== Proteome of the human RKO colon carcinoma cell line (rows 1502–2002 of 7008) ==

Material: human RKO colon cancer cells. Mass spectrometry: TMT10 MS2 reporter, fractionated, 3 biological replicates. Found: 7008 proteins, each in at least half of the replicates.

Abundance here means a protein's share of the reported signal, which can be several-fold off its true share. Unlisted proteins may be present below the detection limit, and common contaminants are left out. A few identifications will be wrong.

symbol	description	amount (%)
HSPA14	Heat shock 70 kDa protein 14	0.02
TSNAX	Translin-associated protein X	0.02
SEC24D	Protein transport protein Sec24D	0.02
NOP16	Nucleolar protein 16	0.02
SNAP23	Synaptosomal-associated protein 23	0.02
ARGLU1	Arginine and glutamate-rich protein 1	0.02
ANKRD50	Ankyrin repeat domain-containing protein 50	0.02
OCIAD2	OCIA domain-containing protein 2	0.019
GPKOW	G-patch domain and KOW motifs-containing protein	0.019
UQCRC2	Cytochrome b-c1 complex subunit 2, mitochondrial	0.019
CPT2	Carnitine O-palmitoyltransferase 2, mitochondrial	0.019
PEA15	Astrocytic phosphoprotein PEA-15	0.019
MEPCE	7SK snRNA methylphosphate capping enzyme	0.019
TRMT10C	tRNA methyltransferase 10 homolog C	0.019
RPRD2	Regulation of nuclear pre-mRNA domain-containing protein 2	0.019
EIF3J	Eukaryotic translation initiation factor 3 subunit J	0.019
UCHL5	Ubiquitin carboxyl-terminal hydrolase isozyme L5	0.019
MAP7D1	MAP7 domain-containing protein 1	0.019
SPRY4	Protein sprouty homolog 4	0.019
PLXNB2	Plexin-B2	0.019
BUD31	Protein BUD31 homolog	0.019
ATP5PB	ATP synthase peripheral stalk subunit b, mitochondrial	0.019
CAPNS1	Calpain small subunit 1	0.019
CTNND1	Catenin delta-1	0.019
PAF1	RNA polymerase II-associated factor 1 homolog	0.019
DUT	Deoxyuridine 5'-triphosphate nucleotidohydrolase, mitochondrial	0.019
TMED10	Transmembrane emp24 domain-containing protein 10	0.019
ARAP1	Arf-GAP with Rho-GAP domain, ANK repeat and PH domain-containing protein 1	0.019
SNRPB2	U2 small nuclear ribonucleoprotein B''	0.019
PSMB7	Proteasome subunit beta type-7	0.019
KIF1A	Kinesin-like protein KIF1A	0.019
HAT1	Histone acetyltransferase type B catalytic subunit	0.019
MICALL1	MICAL-like protein 1	0.019
KRT19	Keratin, type I cytoskeletal 19	0.019
TIMELESS	Protein timeless homolog	0.019
DHX33	ATP-dependent RNA helicase DHX33	0.019
MTERF3	Transcription termination factor 3, mitochondrial	0.019
TMED2	Transmembrane emp24 domain-containing protein 2	0.019
TTC4	Tetratricopeptide repeat protein 4	0.019
ATP5PF	ATP synthase peripheral stalk subunit F6, mitochondrial	0.019
CAPZA1	F-actin-capping protein subunit alpha-1	0.019
TAF15	TATA-binding protein-associated factor 2N	0.019
PPM1F	Protein phosphatase 1F	0.019
CD9	CD9 antigen	0.019
PRKAR1A	cAMP-dependent protein kinase type I-alpha regulatory subunit	0.019
POLE3	DNA polymerase epsilon subunit 3	0.019
HM13	Signal peptide peptidase	0.019
VPS26A	Vacuolar protein sorting-associated protein 26A	0.019
AKAP13	A-kinase anchor protein 13	0.019
MESD	LRP chaperone MESD	0.019
PRPS1	Ribose-phosphate pyrophosphokinase 1	0.019
MFN1	Mitofusin-1	0.019
M6PR	Cation-dependent mannose-6-phosphate receptor	0.019
BBX	HMG box transcription factor BBX	0.019
NELFE	Negative elongation factor E	0.019
H1-2	Histone H1.2	0.019
PTPA	Serine/threonine-protein phosphatase 2A activator	0.019
WDR70	WD repeat-containing protein 70	0.019
PDCD4	Programmed cell death protein 4	0.019
VPS13A	Intermembrane lipid transfer protein VPS13A	0.019
LSG1	Large subunit GTPase 1 homolog	0.019
WDR33	pre-mRNA 3' end processing protein WDR33	0.019
MRM3	rRNA methyltransferase 3, mitochondrial	0.019
TJP2	Tight junction protein 2	0.019
NCOA5	Nuclear receptor coactivator 5	0.019
ADRM1	Proteasomal ubiquitin receptor ADRM1	0.019
PHGDH	D-3-phosphoglycerate dehydrogenase	0.019
PSMD8	26S proteasome non-ATPase regulatory subunit 8	0.019
EED	Polycomb protein EED	0.019
SDF4	45 kDa calcium-binding protein	0.019
NAPG	Gamma-soluble NSF attachment protein	0.019
PRPS2	Ribose-phosphate pyrophosphokinase 2	0.019
USP24	Ubiquitin carboxyl-terminal hydrolase 24	0.019
SLC25A13	Electrogenic aspartate/glutamate antiporter SLC25A13, mitochondrial	0.019
DPYSL2	Dihydropyrimidinase-related protein 2	0.019
SEC61A1	Protein transport protein Sec61 subunit alpha isoform 1	0.019
NUP155	Nuclear pore complex protein Nup155	0.019
CEP131	Centrosomal protein of 131 kDa	0.019
LAMB1	Laminin subunit beta-1	0.019
GCFC2	Intron Large complex component GCFC2	0.019
VPS33B	Vacuolar protein sorting-associated protein 33B	0.019
SPRYD4	SPRY domain-containing protein 4	0.019
RPL35	Large ribosomal subunit protein uL29	0.019
YKT6	Synaptobrevin homolog YKT6	0.019
CENPH	Centromere protein H	0.019
CD44	CD44 antigen	0.019
ARL8A	ADP-ribosylation factor-like protein 8A	0.019
HMGA1	High mobility group protein HMG-I/HMG-Y	0.019
PLRG1	Pleiotropic regulator 1	0.019
THOC5	THO complex subunit 5	0.019
NVL	Nuclear valosin-containing protein-like	0.019
GOLGA5	Golgin subfamily A member 5	0.019
CHD8	Chromodomain-helicase-DNA-binding protein 8	0.019
CHAF1B	Chromatin assembly factor 1 subunit B	0.019
SPAG1	Sperm-associated antigen 1	0.019
GEMIN4	Gem-associated protein 4	0.019
MCCC2	Methylcrotonoyl-CoA carboxylase beta chain, mitochondrial	0.019
MOGS	Mannosyl-oligosaccharide glucosidase	0.019
SLU7	Pre-mRNA-splicing factor SLU7	0.019
SPECC1L	Cytospin-A	0.019
CHD1L	Chromodomain-helicase-DNA-binding protein 1-like	0.019
URB1	Nucleolar pre-ribosomal-associated protein 1	0.019
GCLM	Glutamate--cysteine ligase regulatory subunit	0.019
PHF5A	PHD finger-like domain-containing protein 5A	0.019
DIAPH2	Protein diaphanous homolog 2	0.019
NAP1L4	Nucleosome assembly protein 1-like 4	0.019
HSD17B10	3-hydroxyacyl-CoA dehydrogenase type-2	0.019
CNN3	Calponin-3	0.019
TRNT1	CCA tRNA nucleotidyltransferase 1, mitochondrial	0.019
TGFB1	Transforming growth factor beta-1 proprotein	0.019
NIP7	60S ribosome subunit biogenesis protein NIP7 homolog	0.019
CLCC1	Chloride channel CLIC-like protein 1	0.019
DSG2	Desmoglein-2	0.019
PPIH	Peptidyl-prolyl cis-trans isomerase H	0.019
NMT1	Glycylpeptide N-tetradecanoyltransferase 1	0.019
APEH	Acylamino-acid-releasing enzyme	0.019
EIF3F	Eukaryotic translation initiation factor 3 subunit F	0.019
TM9SF3	Transmembrane 9 superfamily member 3	0.018
CDKN2AIP	CDKN2A-interacting protein	0.018
ABCC4	ATP-binding cassette sub-family C member 4	0.018
THYN1	Thymocyte nuclear protein 1	0.018
EHMT2	Histone-lysine N-methyltransferase EHMT2	0.018
OXA1L	Mitochondrial inner membrane protein OXA1L	0.018
ADSS2	Adenylosuccinate synthetase isozyme 2	0.018
GNL1	Guanine nucleotide-binding protein-like 1	0.018
NCAPD3	Condensin-2 complex subunit D3	0.018
PPP5C	Serine/threonine-protein phosphatase 5	0.018
CDK17	Cyclin-dependent kinase 17	0.018
PPIE	Peptidyl-prolyl cis-trans isomerase E	0.018
ZMYM4	Zinc finger MYM-type protein 4	0.018
RIOX2	Ribosomal oxygenase 2	0.018
PHF6	PHD finger protein 6	0.018
DPP9	Dipeptidyl peptidase 9	0.018
KIF1B	Kinesin-like protein KIF1B	0.018
MAPRE1	Microtubule-associated protein RP/EB family member 1	0.018
BRD2	Bromodomain-containing protein 2	0.018
FASTKD5	FAST kinase domain-containing protein 5, mitochondrial	0.018
CBFB	Core-binding factor subunit beta	0.018
TACC3	Transforming acidic coiled-coil-containing protein 3	0.018
EIF3H	Eukaryotic translation initiation factor 3 subunit H	0.018
NEDD8	Ubiquitin-like protein NEDD8	0.018
OTULIN	Ubiquitin thioesterase otulin	0.018
EXOC7	Exocyst complex component 7	0.018
ZNHIT6	Box C/D snoRNA protein 1	0.018
ZMYND8	MYND-type zinc finger-containing chromatin reader ZMYND8	0.018
CWF19L2	CWF19-like protein 2	0.018
PSMB1	Proteasome subunit beta type-1	0.018
RARS2	Probable arginine--tRNA ligase, mitochondrial	0.018
IVNS1ABP	Influenza virus NS1A-binding protein	0.018
TRIP10	Thyroid hormone receptor interactor 10	0.018
PSMB5	Proteasome subunit beta type-5	0.018
DDX52	Probable ATP-dependent RNA helicase DDX52	0.018
NUP107	Nuclear pore complex protein Nup107	0.018
WDR36	WD repeat-containing protein 36	0.018
CSK	Tyrosine-protein kinase CSK	0.018
HEXB	Beta-hexosaminidase subunit beta	0.018
ACOT9	Acyl-coenzyme A thioesterase 9, mitochondrial	0.018
DHX37	Probable ATP-dependent RNA helicase DHX37	0.018
RELA	Transcription factor p65	0.018
CAPRIN2	Caprin-2	0.018
BCL10	B-cell lymphoma/leukemia 10	0.018
SDHB	Succinate dehydrogenase [ubiquinone] iron-sulfur subunit, mitochondrial	0.018
NAA35	N-alpha-acetyltransferase 35, NatC auxiliary subunit	0.018
IST1	IST1 homolog	0.018
G3BP2	Ras GTPase-activating protein-binding protein 2	0.018
MED1	Mediator of RNA polymerase II transcription subunit 1	0.018
SEC13	Protein SEC13 homolog	0.018
ABR	Active breakpoint cluster region-related protein	0.018
UTP4	U3 small nucleolar RNA-associated protein 4 homolog	0.018
GSTP1	Glutathione S-transferase P	0.018
MAP1S	Microtubule-associated protein 1S	0.018
ATP6V0A1	V-type proton ATPase 116 kDa subunit a 1	0.018
NBN	Nibrin	0.018
EGLN1	Egl nine homolog 1	0.018
GNB2	Guanine nucleotide-binding protein G(I)/G(S)/G(T) subunit beta-2	0.018
CASP4	Caspase-4	0.018
DAB2IP	Disabled homolog 2-interacting protein	0.018
INCENP	Inner centromere protein	0.018
NQO2	Ribosyldihydronicotinamide dehydrogenase [quinone]	0.018
GRIPAP1	GRIP1-associated protein 1	0.018
PDLIM7	PDZ and LIM domain protein 7	0.018
NDUFS3	NADH dehydrogenase [ubiquinone] iron-sulfur protein 3, mitochondrial	0.018
RPL32	Large ribosomal subunit protein eL32	0.018
PLAUR	Urokinase plasminogen activator surface receptor	0.018
SLC4A1AP	Kanadaptin	0.018
CARM1	Histone-arginine methyltransferase CARM1	0.018
SYK	Tyrosine-protein kinase SYK	0.018
ZEB1	Zinc finger E-box-binding homeobox 1	0.018
U2AF1	Splicing factor U2AF 35 kDa subunit	0.018
STAT3	Signal transducer and activator of transcription 3	0.018
PPP4R3A	Serine/threonine-protein phosphatase 4 regulatory subunit 3A	0.018
S100A13	Protein S100-A13	0.018
AK3	GTP:AMP phosphotransferase AK3, mitochondrial	0.018
RABGGTA	Geranylgeranyl transferase type-2 subunit alpha	0.018
WASHC5	WASH complex subunit 5	0.018
CSTF2T	Cleavage stimulation factor subunit 2 tau variant	0.018
UMPS	Uridine 5'-monophosphate synthase	0.018
MOB1A/MOB1B	MOB kinase activator 1A	0.018
BRD4	Bromodomain-containing protein 4	0.018
FLOT1	Flotillin-1	0.018
MRPL1	Large ribosomal subunit protein uL1m	0.018
PM20D2	Xaa-Arg dipeptidase	0.018
UQCRB	Cytochrome b-c1 complex subunit 7	0.018
BANF1	Barrier-to-autointegration factor	0.018
CAPN7	Calpain-7	0.018
GNAI2	Guanine nucleotide-binding protein G(i) subunit alpha-2	0.018
CWC15	Spliceosome-associated protein CWC15 homolog	0.018
YME1L1	ATP-dependent zinc metalloprotease YME1L1	0.018
RPL9	Large ribosomal subunit protein uL6	0.018
GIGYF1	GRB10-interacting GYF protein 1	0.018
NHERF1	Na(+)/H(+) exchange regulatory cofactor NHE-RF1	0.018
TTF1	Transcription termination factor 1	0.018
RBM27	RNA-binding protein 27	0.018
HNRNPH3	Heterogeneous nuclear ribonucleoprotein H3	0.018
GMDS	GDP-mannose 4,6 dehydratase	0.018
CCDC93	Coiled-coil domain-containing protein 93	0.018
CLIC4	Chloride intracellular channel protein 4	0.018
KIF7	Kinesin-like protein KIF7	0.018
SFXN1	Sideroflexin-1	0.018
MRPL3	Large ribosomal subunit protein uL3m	0.018
PBRM1	Protein polybromo-1	0.018
WDR46	WD repeat-containing protein 46	0.018
SMG1	Serine/threonine-protein kinase SMG1	0.018
RAB11B	Ras-related protein Rab-11B	0.018
KIFBP	KIF-binding protein	0.018
CWC22	Pre-mRNA-splicing factor CWC22 homolog	0.017
PSAT1	Phosphoserine aminotransferase	0.017
ATL2	Atlastin-2	0.017
COPS5	COP9 signalosome complex subunit 5	0.017
COA7	Cytochrome c oxidase assembly factor 7	0.017
ISY1	Pre-mRNA-splicing factor ISY1 homolog	0.017
SRPK2	SRSF protein kinase 2	0.017
ARHGEF5	Rho guanine nucleotide exchange factor 5	0.017
EPB41	Protein 4.1	0.017
KDM2A	Lysine-specific demethylase 2A	0.017
RPS6KA1	Ribosomal protein S6 kinase alpha-1	0.017
STK4	Serine/threonine-protein kinase 4	0.017
ECHDC1	Ethylmalonyl-CoA decarboxylase	0.017
XPOT	Exportin-T	0.017
SLC4A7	Sodium bicarbonate cotransporter 3	0.017
SF1	Splicing factor 1	0.017
EIF2B4	Translation initiation factor eIF2B subunit delta	0.017
DDAH1	N(G),N(G)-dimethylarginine dimethylaminohydrolase 1	0.017
DFFA	DNA fragmentation factor subunit alpha	0.017
ATP2B1	Plasma membrane calcium-transporting ATPase 1	0.017
AARS2	Alanine--tRNA ligase, mitochondrial	0.017
TRIM24	Transcription intermediary factor 1-alpha	0.017
PSMD4	26S proteasome non-ATPase regulatory subunit 4	0.017
SEC31A	Protein transport protein Sec31A	0.017
P4HA1	Prolyl 4-hydroxylase subunit alpha-1	0.017
BAG6	Large proline-rich protein BAG6	0.017
SUZ12	Polycomb protein SUZ12	0.017
CEBPZ	CCAAT/enhancer-binding protein zeta	0.017
MYO1E	Unconventional myosin-Ie	0.017
SNX5	Sorting nexin-5	0.017
CPSF3	Cleavage and polyadenylation specificity factor subunit 3	0.017
ARFGAP2	ADP-ribosylation factor GTPase-activating protein 2	0.017
CTU2	Cytoplasmic tRNA 2-thiolation protein 2	0.017
CENPE	Centromere-associated protein E	0.017
PPP6C	Serine/threonine-protein phosphatase 6 catalytic subunit	0.017
RCC1	Regulator of chromosome condensation	0.017
LLPH	Protein LLP homolog	0.017
SDE2	Splicing regulator SDE2	0.017
TERF2IP	Telomeric repeat-binding factor 2-interacting protein 1	0.017
ATR	Serine/threonine-protein kinase ATR	0.017
INTS1	Integrator complex subunit 1	0.017
MTMR1	Phosphatidylinositol-3-phosphate phosphatase MTMR1	0.017
AFDN	Afadin	0.017
CD274	Programmed cell death 1 ligand 1	0.017
NTMT1	N-terminal Xaa-Pro-Lys N-methyltransferase 1	0.017
MED17	Mediator of RNA polymerase II transcription subunit 17	0.017
KNOP1	Lysine-rich nucleolar protein 1	0.017
NAPRT	Nicotinate phosphoribosyltransferase	0.017
PCF11	Pre-mRNA cleavage complex 2 protein Pcf11	0.017
EIF1AX	Eukaryotic translation initiation factor 1A, X-chromosomal	0.017
TARDBP	TAR DNA-binding protein 43	0.017
DBNL	Drebrin-like protein	0.017
HACL1	2-hydroxyacyl-CoA lyase 1	0.017
JPT2	Jupiter microtubule associated homolog 2	0.017
NDUFAF4	NADH dehydrogenase [ubiquinone] 1 alpha subcomplex assembly factor 4	0.017
TGS1	Trimethylguanosine synthase	0.017
ARHGAP35	Rho GTPase-activating protein 35	0.017
BLMH	Bleomycin hydrolase	0.017
VAC14	Protein VAC14 homolog	0.017
NMD3	60S ribosomal export protein NMD3	0.017
LNPK	Endoplasmic reticulum junction formation protein lunapark	0.017
CSNK2A2	Casein kinase II subunit alpha'	0.017
DDX55	ATP-dependent RNA helicase DDX55	0.017
UBE2N/UBE2NL	Ubiquitin-conjugating enzyme E2 N	0.017
COG1	Conserved oligomeric Golgi complex subunit 1	0.017
PWP2	Periodic tryptophan protein 2 homolog	0.017
COLGALT1	Procollagen galactosyltransferase 1	0.017
TRIP6	Thyroid receptor-interacting protein 6	0.017
SNRNP40	U5 small nuclear ribonucleoprotein 40 kDa protein	0.017
UGP2	UTP--glucose-1-phosphate uridylyltransferase	0.017
KIAA1671	Uncharacterized protein KIAA1671	0.017
TUBGCP2	Gamma-tubulin complex component 2	0.017
WDR12	Ribosome biogenesis protein WDR12	0.017
PSME3IP1	PSME3-interacting protein	0.017
CTBP1	C-terminal-binding protein 1	0.017
ALDH3A2	Aldehyde dehydrogenase family 3 member A2	0.017
FIBP	Acidic fibroblast growth factor intracellular-binding protein	0.017
MORF4L2	Mortality factor 4-like protein 2	0.017
STMN1	Stathmin	0.017
CCDC88C	Protein Daple	0.017
GGH	Gamma-glutamyl hydrolase	0.017
CORO1B	Coronin-1B	0.017
SMAP2	Stromal membrane-associated protein 2	0.017
ATP6V0D1	V-type proton ATPase subunit d 1	0.017
EMC2	ER membrane protein complex subunit 2	0.017
PSMA2	Proteasome subunit alpha type-2	0.017
EXOC6B	Exocyst complex component 6B	0.017
PRDX5	Peroxiredoxin-5, mitochondrial	0.017
IWS1	Protein IWS1 homolog	0.017
CHMP7	Charged multivesicular body protein 7	0.017
IDH3B	Isocitrate dehydrogenase [NAD] subunit beta, mitochondrial	0.017
NOA1	Nitric oxide-associated protein 1	0.017
LLGL1	Lethal(2) giant larvae protein homolog 1	0.017
ARPC4	Actin-related protein 2/3 complex subunit 4	0.017
PSAP	Prosaposin	0.017
MICAL3	[F-actin]-monooxygenase MICAL3	0.017
ZFYVE16	Zinc finger FYVE domain-containing protein 16	0.017
ILF2	Interleukin enhancer-binding factor 2	0.017
STX4	Syntaxin-4	0.017
UBE4B	Ubiquitin conjugation factor E4 B	0.017
GRB2	Growth factor receptor-bound protein 2	0.017
MAIP1	m-AAA protease-interacting protein 1, mitochondrial	0.017
MRPL37	Large ribosomal subunit protein mL37	0.017
CHMP2B	Charged multivesicular body protein 2b	0.017
SAR1A	Small COPII coat GTPase SAR1A	0.017
ICAM1	Intercellular adhesion molecule 1	0.017
RASA2	Ras GTPase-activating protein 2	0.016
GSN	Gelsolin	0.016
STXBP3	Syntaxin-binding protein 3	0.016
MANF	Mesencephalic astrocyte-derived neurotrophic factor	0.016
SNU13	NHP2-like protein 1	0.016
DHX36	ATP-dependent DNA/RNA helicase DHX36	0.016
CNOT4	CCR4-NOT transcription complex subunit 4	0.016
CD99	CD99 antigen	0.016
TFIP11	Tuftelin-interacting protein 11	0.016
REEP5	Receptor expression-enhancing protein 5	0.016
RANBP3	Ran-binding protein 3	0.016
RCN2	Reticulocalbin-2	0.016
ATP2C1	Calcium-transporting ATPase type 2C member 1	0.016
GFUS	GDP-L-fucose synthase	0.016
CAMSAP2	Calmodulin-regulated spectrin-associated protein 2	0.016
IKBIP	Inhibitor of nuclear factor kappa-B kinase-interacting protein	0.016
SETD2	Histone-lysine N-methyltransferase SETD2	0.016
MIA2	Melanoma inhibitory activity protein 2	0.016
UBXN4	UBX domain-containing protein 4	0.016
ARPC3	Actin-related protein 2/3 complex subunit 3	0.016
RFC5	Replication factor C subunit 5	0.016
CYP51A1	Lanosterol 14-alpha demethylase	0.016
SHANK1	SH3 and multiple ankyrin repeat domains protein 1	0.016
RPL29	Large ribosomal subunit protein eL29	0.016
NELFA	Negative elongation factor A	0.016
ETFA	Electron transfer flavoprotein subunit alpha, mitochondrial	0.016
MPHOSPH8	M-phase phosphoprotein 8	0.016
MAP4K4	non-specific serine/threonine protein kinase	0.016
OAT	Ornithine aminotransferase, mitochondrial	0.016
HCCS	Holocytochrome c-type synthase	0.016
UBE2K	Ubiquitin-conjugating enzyme E2 K	0.016
ITSN2	Intersectin-2	0.016
IGF2BP3	Insulin-like growth factor 2 mRNA-binding protein 3	0.016
PITHD1	PITH domain-containing protein 1	0.016
SRSF2	Serine/arginine-rich splicing factor 2	0.016
RHEB	GTP-binding protein Rheb	0.016
RPL23	Large ribosomal subunit protein uL14	0.016
EML3	Echinoderm microtubule-associated protein-like 3	0.016
STRN3	Striatin-3	0.016
GOLGA7	Golgin subfamily A member 7	0.016
ZZEF1	Zinc finger ZZ-type and EF-hand domain-containing protein 1	0.016
ARFGAP1	ADP-ribosylation factor GTPase-activating protein 1	0.016
PTGR1	Prostaglandin reductase 1	0.016
SDSL	Serine dehydratase-like	0.016
PRKAA1	5'-AMP-activated protein kinase catalytic subunit alpha-1	0.016
SCYL2	SCY1-like protein 2	0.016
RPS21	Small ribosomal subunit protein eS21	0.016
RPL14	Large ribosomal subunit protein eL14	0.016
MAP7D3	MAP7 domain-containing protein 3	0.016
PLOD3	Multifunctional procollagen lysine hydroxylase and glycosyltransferase LH3	0.016
NDUFA9	NADH dehydrogenase [ubiquinone] 1 alpha subcomplex subunit 9, mitochondrial	0.016
CMAS	N-acylneuraminate cytidylyltransferase	0.016
ACTC1	Actin, alpha cardiac muscle 1	0.016
MTCL1	Microtubule cross-linking factor 1	0.016
SYNRG	Synergin gamma	0.016
RPS6KA4	Ribosomal protein S6 kinase alpha-4	0.016
SUPV3L1	ATP-dependent RNA helicase SUPV3L1, mitochondrial	0.016
RRP15	RRP15-like protein	0.016
RB1CC1	RB1-inducible coiled-coil protein 1	0.016
WASHC4	WASH complex subunit 4	0.016
PRXL2A	Peroxiredoxin-like 2A	0.016
MRPS5	Small ribosomal subunit protein uS5m	0.016
SH2D4A	SH2 domain-containing protein 4A	0.016
SNX1	Sorting nexin-1	0.016
ATP5PO	ATP synthase peripheral stalk subunit OSCP, mitochondrial	0.016
TBRG4	FAST kinase domain-containing protein 4	0.016
NUP85	Nuclear pore complex protein Nup85	0.016
TUT7	Terminal uridylyltransferase 7	0.016
TELO2	Telomere length regulation protein TEL2 homolog	0.016
RHOC	Rho-related GTP-binding protein RhoC	0.016
ARHGAP1	Rho GTPase-activating protein 1	0.016
RFC4	Replication factor C subunit 4	0.016
FAM3C	Protein FAM3C	0.016
AGPS	Alkyldihydroxyacetonephosphate synthase, peroxisomal	0.016
SBNO1	Protein strawberry notch homolog 1	0.016
PLS1	Plastin-1	0.016
ZNF800	Zinc finger protein 800	0.016
PALS2	Protein PALS2	0.016
DDI2	Protein DDI1 homolog 2	0.016
NIFK	MKI67 FHA domain-interacting nucleolar phosphoprotein	0.016
MAP7	Ensconsin	0.016
ACBD3	Golgi resident protein GCP60	0.016
FAF2	FAS-associated factor 2	0.016
FAT1	Protocadherin Fat 1	0.016
PBK	Lymphokine-activated killer T-cell-originated protein kinase	0.016
LZTFL1	Leucine zipper transcription factor-like protein 1	0.016
CYB5R3	NADH-cytochrome b5 reductase 3	0.016
STAM2	Signal transducing adapter molecule 2	0.016
AKAP1	A-kinase anchor protein 1, mitochondrial	0.016
PKN2	Serine/threonine-protein kinase N2	0.016
CPSF6	Cleavage and polyadenylation specificity factor subunit 6	0.016
ACOT7	Cytosolic acyl coenzyme A thioester hydrolase	0.016
CWF19L1	CWF19-like protein 1	0.016
VPS33A	Vacuolar protein sorting-associated protein 33A	0.016
PCMT1	Protein-L-isoaspartate(D-aspartate) O-methyltransferase	0.016
FANCD2	Fanconi anemia group D2 protein	0.016
SLC25A22	Mitochondrial glutamate carrier 1	0.016
SAMHD1	Deoxynucleoside triphosphate triphosphohydrolase SAMHD1	0.016
VAPB	Vesicle-associated membrane protein-associated protein B/C	0.016
DLST	Dihydrolipoyllysine-residue succinyltransferase component of 2-oxoglutarate dehydrogenase complex, mitochondrial	0.016
DDOST	Dolichyl-diphosphooligosaccharide--protein glycosyltransferase 48 kDa subunit	0.016
MAPK1	Mitogen-activated protein kinase 1	0.016
IPO11	Importin-11	0.016
C12orf57	Protein C10	0.016
DHX8	ATP-dependent RNA helicase DHX8	0.016
NDUFAF2	NADH dehydrogenase [ubiquinone] 1 alpha subcomplex assembly factor 2	0.016
PRKCD	Protein kinase C delta type	0.016
ANKMY2	Ankyrin repeat and MYND domain-containing protein 2	0.016
NELFCD	Negative elongation factor C/D	0.016
SLC12A2	Solute carrier family 12 member 2	0.016
MDK	Midkine	0.016
UFD1	Ubiquitin recognition factor in ER-associated degradation protein 1	0.016
DIAPH3	Protein diaphanous homolog 3	0.016
PPP2R5D	Serine/threonine-protein phosphatase 2A 56 kDa regulatory subunit delta isoform	0.015
TBCE	Tubulin-specific chaperone E	0.015
UBE3C	Ubiquitin-protein ligase E3C	0.015
ERGIC3	Endoplasmic reticulum-Golgi intermediate compartment protein 3	0.015
PLOD1	Procollagen-lysine,2-oxoglutarate 5-dioxygenase 1	0.015
HSDL2	Hydroxysteroid dehydrogenase-like protein 2	0.015
METTL13	eEF1A lysine and N-terminal methyltransferase	0.015
MECP2	Methyl-CpG-binding protein 2	0.015
MLKL	Mixed lineage kinase domain-like protein	0.015
MRI1	Methylthioribose-1-phosphate isomerase	0.015
SNRPA1	U2 small nuclear ribonucleoprotein A'	0.015
GYS1	Glycogen [starch] synthase, muscle	0.015
PRDX4	Peroxiredoxin-4	0.015
PRIM2	DNA primase large subunit	0.015
CHD7	Chromodomain-helicase-DNA-binding protein 7	0.015
CHMP4B	Charged multivesicular body protein 4b	0.015
PPIG	Peptidyl-prolyl cis-trans isomerase G	0.015
RRM2B	Ribonucleoside-diphosphate reductase subunit M2 B	0.015
RAB11FIP1	Rab11 family-interacting protein 1	0.015
NCLN	BOS complex subunit NCLN	0.015
PTGFRN	Prostaglandin F2 receptor negative regulator	0.015
HADH	Hydroxyacyl-coenzyme A dehydrogenase, mitochondrial	0.015
SCFD1	Sec1 family domain-containing protein 1	0.015
NDUFS2	NADH dehydrogenase [ubiquinone] iron-sulfur protein 2, mitochondrial	0.015
TAX1BP1	Tax1-binding protein 1	0.015
DDX50	ATP-dependent RNA helicase DDX50	0.015
PNP	Purine nucleoside phosphorylase	0.015
USP39	Ubiquitin carboxyl-terminal hydrolase 39	0.015
RBPJ	Recombining binding protein suppressor of hairless	0.015
HMGN3	High mobility group nucleosome-binding domain-containing protein 3	0.015
BRAP	BRCA1-associated protein	0.015
NDUFA2	NADH dehydrogenase [ubiquinone] 1 alpha subcomplex subunit 2	0.015
KPNA6	Importin subunit alpha-7	0.015
SRP14	Signal recognition particle 14 kDa protein	0.015
GATB	Glutamyl-tRNA(Gln) amidotransferase subunit B, mitochondrial	0.015
THUMPD3	tRNA (guanine(6)-N(2))-methyltransferase THUMP3	0.015
APMAP	Adipocyte plasma membrane-associated protein	0.015
ERCC2	General transcription and DNA repair factor IIH helicase subunit XPD	0.015
ERP29	Endoplasmic reticulum resident protein 29	0.015
ZC3H4	Zinc finger CCCH domain-containing protein 4	0.015
FDX1	Adrenodoxin, mitochondrial	0.015
ACSL3	Fatty acid CoA ligase Acsl3	0.015
SRP9	Signal recognition particle 9 kDa protein	0.015
TNRC6B	Trinucleotide repeat-containing gene 6B protein	0.015
CLEC11A	C-type lectin domain family 11 member A	0.015
RBFOX2	RNA binding protein fox-1 homolog	0.015
SAMM50	Sorting and assembly machinery component 50 homolog	0.015
DHFR	Dihydrofolate reductase	0.015
PPP2CA	Serine/threonine-protein phosphatase 2A catalytic subunit alpha isoform	0.015
CTR9	RNA polymerase-associated protein CTR9 homolog	0.015
NCBP3	Nuclear cap-binding protein subunit 3	0.015
HSF1	Heat shock factor protein 1	0.015
MFAP1	Microfibrillar-associated protein 1	0.015
KIF3B	Kinesin-like protein KIF3B	0.015
BAIAP2	BAR/IMD domain-containing adapter protein 2	0.015
EXOSC6	Exosome complex component MTR3	0.015
WTAP	Pre-mRNA-splicing regulator WTAP	0.015